PARP1-GFP interactome versus GFP-NLS in unirradiated human U2OS cells

PARP1 is an abundant nuclear enzyme that senses DNA breaks and synthesizes poly(ADP-ribose) (PAR) on itself and chromatin, recruiting repair factors and PAR-binding proteins. PARP1-GFP was stably expressed in U2OS cells and pulled down with GFP-binding beads from unirradiated cells, with nuclear-targeted GFP as the control bait.

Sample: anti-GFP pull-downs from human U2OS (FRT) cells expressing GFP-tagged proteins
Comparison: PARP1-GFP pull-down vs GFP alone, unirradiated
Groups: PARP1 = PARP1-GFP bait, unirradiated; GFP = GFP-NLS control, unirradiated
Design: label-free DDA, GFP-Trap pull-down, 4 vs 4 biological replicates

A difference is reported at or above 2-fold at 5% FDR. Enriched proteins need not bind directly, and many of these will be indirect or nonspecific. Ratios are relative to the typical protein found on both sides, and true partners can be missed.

Of 821 proteins compared, 135 were enriched.

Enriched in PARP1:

| Symbol | Description | Factor | Consistent replicates | q |
| --- | --- | --- | --- | --- |
| PARP1 | Poly [ADP-ribose] polymerase 1 | 7700x | 4/4 | 9e-10 |
| LIG3 | DNA ligase 3 | 2500x | 4/4 | 1e-10 |
| APTX | Aprataxin | 1100x | 4/4 | 9e-10 |
| POLB | DNA polymerase beta | 750x | 4/4 | 9e-10 |
| TDP1 | Tyrosyl-DNA phosphodiesterase 1 | 280x | 4/4 | 9e-10 |
| RPL7A | Large ribosomal subunit protein eL8 | 38x | 4/4 | 2e-05 |
| MACROH2A1 | Core histone macro-H2A.1 | 28x | 4/4 | 5e-09 |
| YBX1 | Y-box-binding protein 1 | 25x | 4/4 | 9e-10 |
| RPL35A | Large ribosomal subunit protein eL33 | 24x | 4/4 | 7e-06 |
| XRCC6 | X-ray repair cross-complementing protein 6 | 23x | 4/4 | 8e-07 |
| RPS23 | Small ribosomal subunit protein uS12 | 21x | 4/4 | 3e-06 |
| RPL15 | Large ribosomal subunit protein eL15 | 20x | 4/4 | 2e-08 |
| BANF1 | Barrier-to-autointegration factor | 19x | 4/4 | 1e-06 |
| SET/SETSIP | Protein SET | 18x | 4/4 | 4e-08 |
| RPL18A | Large ribosomal subunit protein eL20 | 18x | 4/4 | 2e-06 |
| RPL26 | Large ribosomal subunit protein uL24 | 18x | 4/4 | 3e-06 |
| RPL12 | Large ribosomal subunit protein uL11 | 17x | 4/4 | 1e-07 |
| RPL10/RPL10L | Large ribosomal subunit protein uL16 | 16x | 4/4 | 2e-05 |
| RPL24 | Large ribosomal subunit protein eL24 | 15x | 4/4 | 6e-07 |
| RPS19 | Small ribosomal subunit protein eS19 | 15x | 4/4 | 7e-09 |
| RPL8 | Large ribosomal subunit protein uL2 | 15x | 4/4 | 0.0001 |
| RPS7 | Small ribosomal subunit protein eS7 | 15x | 4/4 | 2e-07 |
| RPL23A | Large ribosomal subunit protein uL23 | 14x | 4/4 | 2e-05 |
| RPS15 | Small ribosomal subunit protein uS19 | 14x | 4/4 | 6e-05 |
| RPS10/RPS10P5 | Small ribosomal subunit protein eS10 | 14x | 4/4 | 4e-07 |
| RPS16 | Small ribosomal subunit protein uS9 | 14x | 4/4 | 1e-05 |
| CHD1L | Chromodomain-helicase-DNA-binding protein 1-like | 13x | 4/4 | 2e-05 |
| RPS9 | Small ribosomal subunit protein uS4 | 13x | 4/4 | 2e-06 |
| RPL3 | Large ribosomal subunit protein uL3 | 12x | 4/4 | 3e-06 |
| RPS24 | Small ribosomal subunit protein eS24 | 12x | 4/4 | 2e-07 |
| RPL13A | Large ribosomal subunit protein uL13 | 12x | 4/4 | 5e-05 |
| RPS6 | Small ribosomal subunit protein eS6 | 12x | 4/4 | 2e-07 |
| RPS15A | Small ribosomal subunit protein uS8 | 11x | 4/4 | 7e-08 |
| RPS18 | Small ribosomal subunit protein uS13 | 11x | 4/4 | 2e-07 |
| NCL | Nucleolin | 11x | 4/4 | 2e-08 |
| HNRNPR | Heterogeneous nuclear ribonucleoprotein R | 11x | 4/4 | 5e-05 |
| RPL19 | Large ribosomal subunit protein eL19 | 11x | 4/4 | 2e-07 |
| RPS17 | Small ribosomal subunit protein eS17 | 10x | 4/4 | 3e-07 |
| RPS8 | Small ribosomal subunit protein eS8 | 10x | 4/4 | 2e-09 |
| RPS12 | Small ribosomal subunit protein eS12 | 9.9x | 4/4 | 7e-06 |
| RPL4 | Large ribosomal subunit protein uL4 | 9.9x | 4/4 | 9e-10 |
| RPL13 | Large ribosomal subunit protein eL13 | 9.8x | 4/4 | 2e-06 |
| RPS14 | Small ribosomal subunit protein uS11 | 9.7x | 4/4 | 2e-07 |
| RPL6 | Large ribosomal subunit protein eL6 | 9.7x | 4/4 | 3e-06 |
| RPS25 | Small ribosomal subunit protein eS25 | 9.6x | 4/4 | 2e-09 |
| RPL31 | Large ribosomal subunit protein eL31 | 9.5x | 4/4 | 2e-05 |
| RNF114 | E3 ubiquitin-protein ligase RNF114 | 9.4x | 4/4 | 0.0003 |
| RPS13 | Small ribosomal subunit protein uS15 | 9.4x | 4/4 | 5e-08 |
| H2AC21 | Histone H2A type 2-B | 8.8x | 3/3 | 2e-06 |
| RPS3 | Small ribosomal subunit protein uS3 | 8.8x | 4/4 | 6e-09 |
| RPLP2 | Large ribosomal subunit protein P2 | 8.6x | 4/4 | 4e-08 |
| RPS3A | Small ribosomal subunit protein eS1 | 8.3x | 4/4 | 2e-05 |
| PNN | Pinin | 8x | 4/4 | 0.0001 |
| RPLP0/RPLP0P6 | Large ribosomal subunit protein uL10 | 7.9x | 4/4 | 3e-07 |
| HNRNPC | Heterogeneous nuclear ribonucleoproteins C1/C2 | 7.7x | 4/4 | 3e-07 |
| RPL17 | Large ribosomal subunit protein uL22 | 7.7x | 4/4 | 2e-06 |
| RPL18 | Large ribosomal subunit protein eL18 | 7.5x | 4/4 | 3e-06 |
| RPS4X/RPS4Y1 | Small ribosomal subunit protein eS4, X isoform | 7.5x | 4/4 | 3e-06 |
| H2BC21/H2BC3/H2BC17/… | Histone H2B type 2-E | 7.5x | 3/3 | 1e-05 |
| H2AC18/H2AC20 | Histone H2A type 2-A | 7.5x | 4/4 | 1e-08 |
| H3C15/H3-4/H3C1 | Histone H3.2 | 7.2x | 4/4 | 5e-07 |
| H2BC14/H2BC15/H2BC9/… | Histone H2B type 1-M | 7.1x | 4/4 | 4e-08 |
| SMARCA5 | SWI/SNF-related matrix-associated actin-dependent regulator of chromatin subfamily A member 5 | 7.1x | 4/4 | 3e-06 |
| H1-1 | Histone H1.1 | 6.6x | 4/4 | 3e-05 |
| RPL14 | Large ribosomal subunit protein eL14 | 6.5x | 4/4 | 5e-05 |
| RPS26/RPS26P11 | Small ribosomal subunit protein eS26 | 6.4x | 4/4 | 1e-07 |
| H4C1 | Histone H4 | 6.3x | 4/4 | 3e-08 |
| RPS11 | Small ribosomal subunit protein uS17 | 6.3x | 4/4 | 4e-05 |
| RPL9 | Large ribosomal subunit protein uL6 | 6x | 4/4 | 3e-05 |
| ERH | Enhancer of rudimentary homolog | 5.8x | 4/4 | 5e-07 |
| RBMX | RNA-binding motif protein, X chromosome | 5.7x | 4/4 | 2e-08 |
| HDGFL2 | Hepatoma-derived growth factor-related protein 2 | 5.5x | 4/4 | 0.0002 |
| MCM7 | DNA replication licensing factor MCM7 | 5.3x | 4/4 | 3e-06 |
| H1-0 | Histone H1.0 | 5.1x | 4/4 | 7e-05 |
| RPL5 | Large ribosomal subunit protein uL18 | 5x | 4/4 | 0.006 |
| EIF4A3 | Eukaryotic initiation factor 4A-III | 4.9x | 4/4 | 3e-06 |
| HNRNPU | Heterogeneous nuclear ribonucleoprotein U | 4.8x | 4/4 | 1e-07 |
| BCLAF1 | Bcl-2-associated transcription factor 1 | 4.7x | 4/4 | 1e-05 |
| RPS2 | Small ribosomal subunit protein uS5 | 4.6x | 4/4 | 1e-07 |
| POGZ | Pogo transposable element with ZNF domain | 4.6x | 4/4 | 0.003 |
| H2AZ2/H2AZ1 | Histone H2A.V | 4.4x | 4/4 | 1e-06 |
| IMPDH2 | Inosine-5'-monophosphate dehydrogenase 2 | 4.3x | 4/4 | 1e-07 |
| NPM1 | Nucleophosmin | 4.3x | 4/4 | 1e-07 |
| ANP32B | Acidic leucine-rich nuclear phosphoprotein 32 family member B | 4.2x | 4/4 | 0.005 |
| TRIM28 | Transcription intermediary factor 1-beta | 3.8x | 4/4 | 0.002 |
| RPL11 | Large ribosomal subunit protein uL5 | 3.8x | 4/4 | 4e-06 |
| MAGOHB/MAGOH | Protein mago nashi homolog 2 | 3.7x | 4/4 | 0.0004 |
| RPS21 | Small ribosomal subunit protein eS21 | 3.5x | 4/4 | 0.0001 |
| MRPS23 | Small ribosomal subunit protein mS23 | 3.3x | 4/4 | 0.01 |
| DHX9 | ATP-dependent RNA helicase A | 3.1x | 4/4 | 0.0008 |
| H1-2 | Histone H1.2 | 2.8x | 4/4 | 8e-05 |
| GLOD4 | Glyoxalase domain-containing protein 4 | 2.6x | 4/4 | 0.0003 |
| PIP5K1A | Phosphatidylinositol 4-phosphate 5-kinase type-1 alpha | 2.6x | 4/4 | 2e-06 |
| RSL1D1 | Ribosomal L1 domain-containing protein 1 | 2.6x | 3/3 | 0.009 |
| RPS20 | Small ribosomal subunit protein uS10 | 2.5x | 4/4 | 6e-06 |
| RBM8A | RNA-binding protein 8A | 2.4x | 4/4 | 0.01 |
| DAP3 | Small ribosomal subunit protein mS29 | 2.4x | 4/4 | 9e-05 |
| RFC1 | Replication factor C subunit 1 | 2.3x | 4/4 | 4e-05 |
| HNRNPA2B1 | Heterogeneous nuclear ribonucleoproteins A2/B1 | 2.2x | 4/4 | 0.002 |
| RPL23 | Large ribosomal subunit protein uL14 | 2.2x | 4/4 | 5e-05 |
| PARG | Poly(ADP-ribose) glycohydrolase | 2.2x | 4/4 | 0.004 |
| HNRNPUL2 | Heterogeneous nuclear ribonucleoprotein U-like protein 2 | 2.1x | 4/4 | 0.004 |
| CBX3 | Chromobox protein homolog 3 | 2.1x | 4/4 | 8e-06 |
| CHD4 | Chromodomain-helicase-DNA-binding protein 4 | 2.1x | 4/4 | 0.0001 |
| SLC2A1 | Solute carrier family 2, facilitated glucose transporter member 1 | 2x | 4/4 | 0.0004 |

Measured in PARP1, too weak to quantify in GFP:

| Symbol | Name | Replicates detected |
| --- | --- | --- |
| XRCC1 | X-ray repair cross complementing 1 | 4/4 |
| FAU | Ubiquitin-like FUBI-ribosomal protein eS30 fusion protein | 4/4 |
| CHFR | E3 ubiquitin-protein ligase CHFR | 4/4 |
| TIMELESS | Protein timeless homolog | 4/4 |
| RPL32 | Large ribosomal subunit protein eL32 | 4/4 |
| RPL21 | Large ribosomal subunit protein eL21 | 4/4 |
| RNF146 | E3 ubiquitin-protein ligase RNF146 | 4/4 |
| SSRP1 | FACT complex subunit SSRP1 | 4/4 |
| MCM6 | DNA replication licensing factor MCM6 | 4/4 |
| TRA2B | Transformer-2 protein homolog beta | 4/4 |
| SAP18 | Histone deacetylase complex subunit SAP18 | 4/4 |
| L1RE1 | LINE-1 retrotransposable element ORF1 protein | 4/4 |
| APLF | Aprataxin and PNK-like factor | 4/4 |
| RPL36 | Large ribosomal subunit protein eL36 | 4/4 |
| MACROH2A2 | Core histone macro-H2A.2 | 4/4 |
| MRPS31 | Small ribosomal subunit protein mS31 | 4/4 |
| MCM2 | DNA replication licensing factor MCM2 | 4/4 |
| MCM4 | DNA replication licensing factor MCM4 | 4/4 |
| DTX4 | E3 ubiquitin-protein ligase DTX4 | 4/4 |
| TIPIN | TIMELESS-interacting protein | 4/4 |
| WDR18 | WD repeat-containing protein 18 | 4/4 |
| TEX10 | Testis-expressed protein 10 | 4/4 |
| ADNP | Activity-dependent neuroprotector homeobox protein | 4/4 |
| LUC7L | Putative RNA-binding protein Luc7-like 1 | 4/4 |
| SLTM | SAFB-like transcription modulator | 4/4 |
| MRPS16 | Small ribosomal subunit protein bS16m | 4/4 |
| SRSF1 | Serine/arginine-rich splicing factor 1 | 4/4 |
| GINS3 | DNA replication complex GINS protein PSF3 | 4/4 |
| GINS4 | DNA replication complex GINS protein SLD5 | 4/4 |
| BAG5 | BAG family molecular chaperone regulator 5 | 4/4 |

The strongest partners form the single-strand break repair machinery built around XRCC1: LIG3, DNA polymerase beta, aprataxin, APLF and TDP1. PAR-binding or PAR-regulating proteins such as ALC1 (CHD1L), macroH2A1, CHFR, RNF146 and the PAR-degrading PARG also co-purify. Many cytoplasmic ribosomal proteins are enriched too, which is common for nucleic-acid-binding baits like PARP1.